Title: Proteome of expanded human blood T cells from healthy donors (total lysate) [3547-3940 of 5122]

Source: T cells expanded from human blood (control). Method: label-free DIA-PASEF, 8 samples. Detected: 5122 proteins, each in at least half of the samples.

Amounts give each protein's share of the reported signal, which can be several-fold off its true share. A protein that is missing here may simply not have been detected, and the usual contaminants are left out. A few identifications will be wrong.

Gene name,Name,Abundance (ppm),Detected in
GOSR1,Golgi SNAP receptor complex member 1,32,8/8
PIK3C3,Phosphatidylinositol 3-kinase catalytic subunit type 3,32,8/8
CWC22,Pre-mRNA-splicing factor CWC22 homolog,32,8/8
PPIG,Peptidyl-prolyl cis-trans isomerase G,32,8/8
JAKMIP1,Janus kinase and microtubule-interacting protein 1,32,8/8
ACSS2,"Acetyl-coenzyme A synthetase, cytoplasmic",32,8/8
TBX21,T-box transcription factor TBX21,32,8/8
BICD2,Protein bicaudal D homolog 2,32,8/8
TRIM16,Tripartite motif-containing protein 16,32,8/8
ASPSCR1,Tether containing UBX domain for GLUT4,32,8/8
TP53BP1,TP53-binding protein 1,32,8/8
MSRA,Mitochondrial peptide methionine sulfoxide reductase,32,8/8
ITPK1,Inositol-tetrakisphosphate 1-kinase,31,8/8
SYTL3,Synaptotagmin-like protein 3,31,8/8
CLASP2,CLIP-associating protein 2,31,8/8
PUS7,Pseudouridylate synthase 7 homolog,31,8/8
HIP1R,Huntingtin-interacting protein 1-related protein,31,8/8
MED1,Mediator of RNA polymerase II transcription subunit 1,31,8/8
PPP4R1,Serine/threonine-protein phosphatase 4 regulatory subunit 1,31,8/8
DENND4B,DENN domain-containing protein 4B,31,8/8
INTS3,Integrator complex subunit 3,31,8/8
PFKFB3,"6-phosphofructo-2-kinase/fructose-2,6-bisphosphatase 3",31,8/8
NTAN1,Protein N-terminal asparagine amidohydrolase,31,8/8
TARBP2,RISC-loading complex subunit TARBP2,31,8/8
PITPNM1,Membrane-associated phosphatidylinositol transfer protein 1,31,8/8
QRICH1,Transcriptional regulator QRICH1,31,8/8
TAPT1,Transmembrane anterior posterior transformation protein 1 homolog,31,8/8
ACYP2,Acylphosphatase-2,31,8/8
MTMR1,Phosphatidylinositol-3-phosphate phosphatase MTMR1,31,8/8
WDR55,WD repeat-containing protein 55,31,8/8
NUDT16L1,Tudor-interacting repair regulator protein,31,8/8
MICALL1,MICAL-like protein 1,31,7/8
BCL10,B-cell lymphoma/leukemia 10,31,8/8
BOP1,Ribosome biogenesis protein BOP1,31,8/8
VPS39,Vam6/Vps39-like protein,31,8/8
SWAP70,Switch-associated protein 70,31,8/8
ZDHHC20,Palmitoyltransferase ZDHHC20,31,8/8
NCEH1,Neutral cholesterol ester hydrolase 1,31,8/8
TFCP2,Alpha-globin transcription factor CP2,31,8/8
NOP10,H/ACA ribonucleoprotein complex subunit 3,31,8/8
SLC30A1,Proton-coupled zinc antiporter SLC30A1,31,8/8
RABEP1,Rab GTPase-binding effector protein 1,31,8/8
CERS6,Ceramide synthase 6,31,8/8
PAK1IP1,p21-activated protein kinase-interacting protein 1,31,8/8
CRYZL1,Quinone oxidoreductase-like protein 1,31,8/8
JAGN1,Protein jagunal homolog 1,31,8/8
NMT2,Glycylpeptide N-tetradecanoyltransferase 2,31,8/8
RBPJ,Recombining binding protein suppressor of hairless,31,8/8
SLC25A46,Mitochondrial outer membrane protein SLC25A46,31,8/8
PSAP,Prosaposin,31,8/8
TIMMDC1,"Complex I assembly factor TIMMDC1, mitochondrial",31,8/8
CASP6,Caspase-6,31,8/8
AAMP,Angio-associated migratory cell protein,31,8/8
PCCB,"Propionyl-CoA carboxylase beta chain, mitochondrial",31,8/8
RPP30,Ribonuclease P protein subunit p30,31,8/8
POLB,DNA polymerase beta,31,8/8
RBM7,RNA-binding protein 7,31,8/8
INTS13,Integrator complex subunit 13,31,8/8
ITPR3,"Inositol 1,4,5-trisphosphate-gated calcium channel ITPR3",31,8/8
EHBP1L1,EH domain-binding protein 1-like protein 1,31,8/8
RMC1,Regulator of MON1-CCZ1 complex,31,8/8
NCOR1,Nuclear receptor corepressor 1,31,8/8
ELMOD2,ELMO domain-containing protein 2,31,8/8
NTMT1,N-terminal Xaa-Pro-Lys N-methyltransferase 1,31,8/8
RELB,Transcription factor RelB,31,8/8
PRIM1,DNA primase small subunit,31,8/8
NAA25,"N-alpha-acetyltransferase 25, NatB auxiliary subunit",31,8/8
GNB1L,Guanine nucleotide-binding protein subunit beta-like protein 1,31,8/8
DGKZ,Diacylglycerol kinase zeta,31,8/8
WDR74,WD repeat-containing protein 74,31,8/8
ZMAT2,Zinc finger matrin-type protein 2,31,8/8
CNPY4,Protein canopy homolog 4,31,8/8
RCC1L,RCC1-like G exchanging factor-like protein,31,8/8
ABRACL,Costars family protein ABRACL,30,8/8
LEO1,RNA polymerase-associated protein LEO1,30,8/8
TBC1D5,TBC1 domain family member 5,30,8/8
RBM5,RNA-binding protein 5,30,8/8
PAXBP1,PAX3- and PAX7-binding protein 1,30,8/8
MTR,Methionine synthase,30,8/8
CENPC,Centromere protein C,30,8/8
BCAS2,Pre-mRNA-splicing factor SPF27,30,8/8
CSNK1G1,Casein kinase I isoform gamma-1,30,8/8
LPP,Lipoma-preferred partner,30,8/8
TLE3,Transducin-like enhancer protein 3,30,8/8
STAMBPL1,AMSH-like protease,30,8/8
EXOSC1,Exosome complex component CSL4,30,8/8
PANK2,"Pantothenate kinase 2, mitochondrial",30,8/8
MRM3,"rRNA methyltransferase 3, mitochondrial",30,8/8
KIF4A,Chromosome-associated kinesin KIF4A,30,8/8
UBE4A,Ubiquitin conjugation factor E4 A,30,8/8
UNC119B,Protein unc-119 homolog B,30,8/8
ABHD3,Phospholipase ABHD3,30,8/8
PLIN3,Perilipin-3,30,8/8
GPHN,Gephyrin,30,8/8
PDE3B,"cGMP-inhibited 3',5'-cyclic phosphodiesterase 3B",30,8/8
MRPL15,Large ribosomal subunit protein uL15m,30,8/8
C17orf75,Protein Njmu-R1,30,8/8
VPS72,Vacuolar protein sorting-associated protein 72 homolog,30,8/8
ACY1,Aminoacylase-1,30,8/8
GBA1,Lysosomal acid glucosylceramidase,30,8/8
SCLY,Selenocysteine lyase,30,8/8
DERL2,Derlin-2,30,8/8
ZCCHC8,Zinc finger CCHC domain-containing protein 8,30,8/8
RANBP10,Ran-binding protein 10,30,8/8
DNAJC10,DnaJ homolog subfamily C member 10,30,8/8
WASH6P,WAS protein family homolog 6,30,8/8
CNOT9,CCR4-NOT transcription complex subunit 9,30,8/8
PTDSS1,Phosphatidylserine synthase 1,30,8/8
MTPAP,"Poly(A) RNA polymerase, mitochondrial",30,8/8
HECTD3,E3 ubiquitin-protein ligase HECTD3,30,8/8
TMEM245,Transmembrane protein 245,30,8/8
GALC,Galactocerebrosidase,30,8/8
APOBEC3F,DNA dC->dU-editing enzyme APOBEC-3F,30,8/8
IRF5,Interferon regulatory factor 5,30,8/8
DNAJB6,DnaJ homolog subfamily B member 6,30,8/8
GMEB1,Glucocorticoid modulatory element-binding protein 1,30,8/8
TK2,"Thymidine kinase 2, mitochondrial",30,7/8
METTL14,N(6)-adenosine-methyltransferase non-catalytic subunit METTL14,30,8/8
TXLNG,Gamma-taxilin,30,8/8
RAB39B,Ras-related protein Rab-39B,30,8/8
ITPRIP,"Inositol 1,4,5-trisphosphate receptor-interacting protein",30,8/8
TGFBR1,TGF-beta receptor type-1,30,8/8
MRPL35,Large ribosomal subunit protein bL35m,30,8/8
NELFA,Negative elongation factor A,30,8/8
ANKRD17,Ankyrin repeat domain-containing protein 17,30,8/8
CDC20,Cell division cycle protein 20 homolog,30,8/8
GOLGA5,Golgin subfamily A member 5,30,8/8
SAAL1,Protein SAAL1,30,8/8
RIDA,2-iminobutanoate/2-iminopropanoate deaminase,30,8/8
TRIM33,E3 ubiquitin-protein ligase TRIM33,30,8/8
TOX4,TOX high mobility group box family member 4,30,8/8
TFIP11,Tuftelin-interacting protein 11,30,8/8
ABT1,Activator of basal transcription 1,30,8/8
CETN2,Centrin-2,29,8/8
F8A1,40-kDa huntingtin-associated protein,29,8/8
TTC19,"Tetratricopeptide repeat protein 19, mitochondrial",29,8/8
GPR108,Protein GPR108,29,8/8
DOCK9,Dedicator of cytokinesis protein 9,29,8/8
CDC34,Ubiquitin-conjugating enzyme E2 R1,29,7/8
HYPK,Huntingtin-interacting protein K,29,8/8
GOLPH3L,Golgi phosphoprotein 3-like,29,7/8
IPO11,Importin-11,29,8/8
RARS2,"Probable arginine--tRNA ligase, mitochondrial",29,8/8
F11R,Junctional adhesion molecule A,29,8/8
RIF1,Telomere-associated protein RIF1,29,8/8
DCAF5,DDB1- and CUL4-associated factor 5,29,8/8
RABL2A/RABL2B,Rab-like protein 2A,29,8/8
SMC5,Structural maintenance of chromosomes protein 5,29,8/8
RNGTT,mRNA-capping enzyme,29,8/8
NEDD1,Protein NEDD1,29,8/8
CHD1L,Chromodomain-helicase-DNA-binding protein 1-like,29,8/8
INTS5,Integrator complex subunit 5,29,8/8
SPATS2L,SPATS2-like protein,29,8/8
VTI1A,Vesicle transport through interaction with t-SNAREs homolog 1A,29,8/8
MLYCD,"Malonyl-CoA decarboxylase, mitochondrial",29,8/8
EP400,E1A-binding protein p400,29,8/8
NOC2L,Nucleolar complex protein 2 homolog,29,8/8
CASP2,Caspase-2,29,8/8
PPM1F,Protein phosphatase 1F,29,8/8
GALNT1,Polypeptide N-acetylgalactosaminyltransferase 1,29,8/8
KCTD5,BTB/POZ domain-containing protein KCTD5,29,8/8
METTL3,N(6)-adenosine-methyltransferase catalytic subunit METTL3,29,8/8
MTMR6,"Phosphatidylinositol-3,5-bisphosphate 3-phosphatase MTMR6",29,8/8
CLIC3,Chloride intracellular channel protein 3,29,7/8
ANKRD13A,Ankyrin repeat domain-containing protein 13A,29,8/8
TRAPPC12,Trafficking protein particle complex subunit 12,29,8/8
SYNJ2,Synaptojanin-2,29,8/8
SERPINA1,Alpha-1-antitrypsin,29,8/8
SPG21,Maspardin,29,8/8
GTF2H2/GTF2H2C,General transcription factor IIH subunit 2,29,8/8
PMF1,Polyamine-modulated factor 1,29,6/8
STX6,Syntaxin-6,29,8/8
IRF2,Interferon regulatory factor 2,29,8/8
ATP6V0A2,V-type proton ATPase 116 kDa subunit a 2,29,8/8
PCCA,"Propionyl-CoA carboxylase alpha chain, mitochondrial",29,8/8
ALDH4A1,"Delta-1-pyrroline-5-carboxylate dehydrogenase, mitochondrial",29,8/8
UBXN6,UBX domain-containing protein 6,29,8/8
SKAP2,Src kinase-associated phosphoprotein 2,29,8/8
SYNJ1,Synaptojanin-1,29,8/8
NDE1,Nuclear distribution protein nudE homolog 1,29,8/8
VPS35L,VPS35 endosomal protein-sorting factor-like,29,8/8
REEP4,Receptor expression-enhancing protein 4,29,8/8
RWDD4,RWD domain-containing protein 4,29,8/8
WDR3,WD repeat-containing protein 3,29,8/8
BCAS3,BCAS3 microtubule associated cell migration factor,29,8/8
SEPSECS,O-phosphoseryl-tRNA(Sec) selenium transferase,29,8/8
FAM76B,Protein FAM76B,29,8/8
CYP4F22,Ultra-long-chain fatty acid omega-hydroxylase,28,7/8
NUDT18,8-oxo-dGDP phosphatase NUDT18,28,8/8
COX20,"Cytochrome c oxidase assembly protein COX20, mitochondrial",28,8/8
ACTR1B,Beta-centractin,28,8/8
MEF2D,Myocyte-specific enhancer factor 2D,28,8/8
SHCBP1,SHC SH2 domain-binding protein 1,28,8/8
WDR81,WD repeat-containing protein 81,28,8/8
STX17,Syntaxin-17,28,8/8
UNC119,Protein unc-119 homolog A,28,8/8
MRPS11,Small ribosomal subunit protein uS11m,28,8/8
HSD17B11,Estradiol 17-beta-dehydrogenase 11,28,8/8
MFSD1,Lysosomal dipeptide transporter MFSD1,28,8/8
AKAP8L,A-kinase anchor protein 8-like,28,8/8
CYTH1,Cytohesin-1,28,8/8
TUBB2A,Tubulin beta-2A chain,28,8/8
ANAPC4,Anaphase-promoting complex subunit 4,28,8/8
CHM,Rab proteins geranylgeranyltransferase component A 1,28,8/8
ANO10,Anoctamin-10,28,7/8
SEC14L1,SEC14-like protein 1,28,8/8
RHOH,Rho-related GTP-binding protein RhoH,28,8/8
MRPS18B,Small ribosomal subunit protein mS40,28,8/8
POLA1,DNA polymerase alpha catalytic subunit,28,8/8
CERS5,Ceramide synthase 5,28,8/8
HEATR5B,HEAT repeat-containing protein 5B,28,8/8
FCHO1,F-BAR domain only protein 1,28,8/8
CLPTM1L,Lipid scramblase CLPTM1L,28,8/8
TIMM29,Mitochondrial import inner membrane translocase subunit Tim29,28,8/8
GHDC,GH3 domain-containing protein,28,8/8
KIF2C,Kinesin-like protein KIF2C,28,8/8
TNRC6A,Trinucleotide repeat-containing gene 6A protein,28,4/8
SMG8,Nonsense-mediated mRNA decay factor SMG8,28,8/8
TMED8,Protein TMED8,28,8/8
COMMD10,COMM domain-containing protein 10,28,8/8
RGS3,Regulator of G-protein signaling 3,28,8/8
SLC7A6OS,Probable RNA polymerase II nuclear localization protein SLC7A6OS,28,8/8
LGALS9,Galectin-9,28,8/8
ZC3H13,Zinc finger CCCH domain-containing protein 13,28,8/8
CFAP298,Cilia- and flagella-associated protein 298,28,8/8
HGH1,Protein HGH1 homolog,28,8/8
FLAD1,FAD synthase,28,8/8
MCM3AP,Germinal-center associated nuclear protein,28,8/8
MRPL44,Large ribosomal subunit protein mL44,28,8/8
SUGP1,SURP and G-patch domain-containing protein 1,28,8/8
MPHOSPH8,M-phase phosphoprotein 8,28,8/8
PUM3,Pumilio homolog 3,28,8/8
GLE1,mRNA export factor GLE1,28,7/8
GOLGA7,Golgin subfamily A member 7,28,8/8
MAK16,Protein MAK16 homolog,28,8/8
MAP4K2,Mitogen-activated protein kinase kinase kinase kinase 2,28,8/8
PI4KB,Phosphatidylinositol 4-kinase beta,28,8/8
PRIM2,DNA primase large subunit,28,8/8
FYCO1,FYVE and coiled-coil domain-containing protein 1,28,8/8
GOLM2,Protein GOLM2,28,7/8
MRPL3,Large ribosomal subunit protein uL3m,28,8/8
BRCC3,Lys-63-specific deubiquitinase BRCC36,28,8/8
AIDA,"Axin interactor, dorsalization-associated protein",28,8/8
C8orf82,UPF0598 protein C8orf82,28,7/8
GABARAPL2,Gamma-aminobutyric acid receptor-associated protein-like 2,28,8/8
GCC2,GRIP and coiled-coil domain-containing protein 2,28,8/8
NCALD,Neurocalcin-delta,28,8/8
TLK1,Serine/threonine-protein kinase tousled-like 1,28,7/8
SYNGR3,Synaptogyrin-3,27,8/8
CRNKL1,Crooked neck-like protein 1,27,8/8
DDX49,Probable ATP-dependent RNA helicase DDX49,27,8/8
TTI1,TELO2-interacting protein 1 homolog,27,8/8
INTS8,Integrator complex subunit 8,27,8/8
UBE2T,Ubiquitin-conjugating enzyme E2 T,27,8/8
BTAF1,TATA-binding protein-associated factor 172,27,8/8
EP300,Histone acetyltransferase p300,27,8/8
BPTF,Nucleosome-remodeling factor subunit BPTF,27,8/8
TEX30,Testis-expressed protein 30,27,6/8
BRIX1,Ribosome biogenesis protein BRX1 homolog,27,8/8
POLD3,DNA polymerase delta subunit 3,27,8/8
XPNPEP3,Xaa-Pro aminopeptidase 3,27,8/8
CHD2,Chromodomain-helicase-DNA-binding protein 2,27,8/8
CGAS,Cyclic GMP-AMP synthase,27,8/8
SETD1A,Histone-lysine N-methyltransferase SETD1A,27,8/8
ARID1B,AT-rich interactive domain-containing protein 1B,27,8/8
SIPA1L1,Signal-induced proliferation-associated 1-like protein 1,27,8/8
JUNB,Transcription factor JunB,27,8/8
ADAM19,Disintegrin and metalloproteinase domain-containing protein 19,27,8/8
ATE1,Arginyl-tRNA--protein transferase 1,27,8/8
WDR7,WD repeat-containing protein 7,27,8/8
PSMB5,Proteasome subunit beta type-5,27,8/8
YJU2,Splicing factor YJU2,27,8/8
CRAT,Carnitine O-acetyltransferase,27,8/8
SURF1,Surfeit locus protein 1,27,8/8
MICAL2,[F-actin]-monooxygenase MICAL2,27,7/8
PTGDR2,Prostaglandin D2 receptor 2,27,6/8
SLC12A2,Solute carrier family 12 member 2,27,8/8
ZFAND6,AN1-type zinc finger protein 6,27,8/8
SRXN1,Sulfiredoxin-1,27,8/8
KTI12,Protein KTI12 homolog,27,7/8
CD300A,CMRF35-like molecule 8,27,7/8
CTDSPL2,CTD small phosphatase-like protein 2,27,8/8
UTP11,Probable U3 small nucleolar RNA-associated protein 11,27,4/8
MSTO1,Protein misato homolog 1,27,8/8
INPP5B,"Type II inositol 1,4,5-trisphosphate 5-phosphatase",27,8/8
SPC24,Kinetochore protein Spc24,27,6/8
MAN2A1,Alpha-mannosidase 2,27,8/8
ATP2C1,Calcium-transporting ATPase type 2C member 1,27,8/8
PRKX,cAMP-dependent protein kinase catalytic subunit PRKX,27,7/8
NOL10,Nucleolar protein 10,27,7/8
POLR2I,DNA-directed RNA polymerase II subunit RPB9,27,8/8
AGPAT4,1-acyl-sn-glycerol-3-phosphate acyltransferase delta,27,7/8
BLOC1S1,Biogenesis of lysosome-related organelles complex 1 subunit 1,27,6/8
IQSEC1,IQ motif and SEC7 domain-containing protein 1,27,8/8
SMIM12,Small integral membrane protein 12,27,8/8
FNTB,Protein farnesyltransferase subunit beta,27,8/8
ROCK2,Rho-associated protein kinase 2,27,8/8
SIRT5,"NAD-dependent protein deacylase sirtuin-5, mitochondrial",27,8/8
ANPEP,Aminopeptidase N,27,6/8
DMAP1,DNA methyltransferase 1-associated protein 1,27,8/8
SLC33A1,Acetyl-coenzyme A transporter 1,27,8/8
RBM12B,RNA-binding protein 12B,27,8/8
SLC25A4,ADP/ATP translocase 1,27,5/8
WBP4,WW domain-binding protein 4,27,8/8
MIOS,GATOR2 complex protein MIOS,27,8/8
RAB27B,Ras-related protein Rab-27B,27,7/8
MSI2,RNA-binding protein Musashi homolog 2,27,8/8
LAIR1,Leukocyte-associated immunoglobulin-like receptor 1,27,8/8
MTMR9,Myotubularin-related protein 9,27,7/8
YEATS4,YEATS domain-containing protein 4,27,8/8
PLPP1,Phospholipid phosphatase 1,27,8/8
COA7,Cytochrome c oxidase assembly factor 7,27,8/8
TIMP1,Metalloproteinase inhibitor 1,27,8/8
NLRX1,NLR family member X1,27,8/8
TMC6,Transmembrane channel-like protein 6,26,8/8
ERBIN,Erbin,26,8/8
ITGAX,Integrin alpha-X,26,5/8
APOL6,Apolipoprotein L6,26,8/8
FYTTD1,UAP56-interacting factor,26,8/8
KIF21B,Kinesin-like protein KIF21B,26,8/8
SORBS3,Vinexin,26,6/8
ZNF24,Zinc finger protein 24,26,8/8
ANKLE2,Ankyrin repeat and LEM domain-containing protein 2,26,8/8
MRPL49,Large ribosomal subunit protein mL49,26,8/8
COQ6,"Ubiquinone biosynthesis monooxygenase COQ6, mitochondrial",26,8/8
HEATR3,HEAT repeat-containing protein 3,26,8/8
UBE4B,Ubiquitin conjugation factor E4 B,26,8/8
GTF3C3,General transcription factor 3C polypeptide 3,26,8/8
USP48,Ubiquitin carboxyl-terminal hydrolase 48,26,8/8
HMOX1,Heme oxygenase 1,26,8/8
NFKBIB,NF-kappa-B inhibitor beta,26,6/8
AAGAB,Alpha- and gamma-adaptin-binding protein p34,26,8/8
CFDP1,Craniofacial development protein 1,26,8/8
USE1,Vesicle transport protein USE1,26,8/8
ORAI1,Calcium release-activated calcium channel protein 1,26,8/8
SIRPG,Signal-regulatory protein gamma,26,8/8
DYNLT3,Dynein light chain Tctex-type 3,26,8/8
SUZ12,Polycomb protein SUZ12,26,8/8
SPAG5,Sperm-associated antigen 5,26,8/8
MSH3,DNA mismatch repair protein Msh3,26,8/8
POLR1D,DNA-directed RNA polymerases I and III subunit RPAC2,26,8/8
CDK7,Cyclin-dependent kinase 7,26,8/8
MAIP1,"m-AAA protease-interacting protein 1, mitochondrial",26,8/8
LENG1,Leukocyte receptor cluster member 1,26,6/8
PPIL2,RING-type E3 ubiquitin-protein ligase PPIL2,26,8/8
VPS41,Vacuolar protein sorting-associated protein 41 homolog,26,8/8
BMI1,Polycomb complex protein BMI-1,26,8/8
ARFGEF2,Brefeldin A-inhibited guanine nucleotide-exchange protein 2,26,8/8
GTF3C1,General transcription factor 3C polypeptide 1,26,8/8
THEM4,Acyl-coenzyme A thioesterase THEM4,26,8/8
CMTM6,CKLF-like MARVEL transmembrane domain-containing protein 6,26,8/8
PDLIM7,PDZ and LIM domain protein 7,26,8/8
TAF12,Transcription initiation factor TFIID subunit 12,26,8/8
POLR3C,DNA-directed RNA polymerase III subunit RPC3,26,8/8
GIPC1,PDZ domain-containing protein GIPC1,26,8/8
EED,Polycomb protein EED,26,8/8
ADARB1,Double-stranded RNA-specific editase 1,26,8/8
ERGIC1,Endoplasmic reticulum-Golgi intermediate compartment protein 1,26,8/8
IREB2,Iron-responsive element-binding protein 2,26,8/8
TUT7,Terminal uridylyltransferase 7,26,8/8
MECR,"Enoyl-[acyl-carrier-protein] reductase, mitochondrial",26,8/8
ZGPAT,Zinc finger CCCH-type with G patch domain-containing protein,26,8/8
NCOA3,Nuclear receptor coactivator 3,26,8/8
TACC3,Transforming acidic coiled-coil-containing protein 3,26,8/8
NR2C2AP,Nuclear receptor 2C2-associated protein,26,8/8
HELZ2,3'-5' exoribonuclease HELZ2,26,8/8
ZMYND8,MYND-type zinc finger-containing chromatin reader ZMYND8,26,8/8
NUF2,Kinetochore protein Nuf2,26,7/8
EPB41L2,Band 4.1-like protein 2,26,8/8
MED16,Mediator of RNA polymerase II transcription subunit 16,26,8/8
NADK2,"NAD kinase 2, mitochondrial",26,8/8
BORCS5,BLOC-1-related complex subunit 5,26,8/8
ERLEC1,Endoplasmic reticulum lectin 1,26,8/8
AGPAT5,1-acyl-sn-glycerol-3-phosphate acyltransferase epsilon,26,8/8
E2F4,Transcription factor E2F4,26,8/8
TRIM4,E3 ubiquitin-protein ligase TRIM4,26,8/8
PRPF39,Pre-mRNA-processing factor 39,26,8/8
SGPP1,Sphingosine-1-phosphate phosphatase 1,26,8/8
BCL11B,B-cell lymphoma/leukemia 11B,26,7/8
UBAP2,Ubiquitin-associated protein 2,26,8/8
NFATC3,"Nuclear factor of activated T-cells, cytoplasmic 3",26,8/8
TEP1,Telomerase protein component 1,26,8/8
ZNF638,Zinc finger protein 638,26,8/8
RPL7L1,Ribosomal protein uL30-like,26,8/8
SMC1B,Structural maintenance of chromosomes protein 1B,26,6/8
OARD1,ADP-ribose glycohydrolase OARD1,26,8/8
CNOT7,CCR4-NOT transcription complex subunit 7,26,8/8
NT5C3A,Cytosolic 5'-nucleotidase 3A,26,8/8
PPP1R12C,Protein phosphatase 1 regulatory subunit 12C,25,8/8
DHTKD1,2-oxoadipate dehydrogenase complex component E1,25,8/8
CTDSP1,Carboxy-terminal domain RNA polymerase II polypeptide A small phosphatase 1,25,8/8
TOE1,Target of EGR1 protein 1,25,8/8
ARHGAP35,Rho GTPase-activating protein 35,25,8/8
TRUB1,Pseudouridylate synthase TRUB1,25,8/8